## Salmo salar LOC106566972, Keratin, type I cytoskeletal 18-like isoform X1

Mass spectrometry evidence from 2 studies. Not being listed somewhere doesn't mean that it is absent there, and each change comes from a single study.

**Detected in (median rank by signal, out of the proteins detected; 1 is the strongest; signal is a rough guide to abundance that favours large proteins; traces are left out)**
  telencephalon — no. 320 of 9700 (1 study)
  skin mucus — no. 130 of 860 (1 study)
  medulla oblongata — no. 600 of 9100 (1 study)
  pituitary gland — no. 680 of 9400 (1 study)
  cerebellum — no. 690 of 9300 (1 study)
  optic tectum — no. 790 of 9400 (1 study)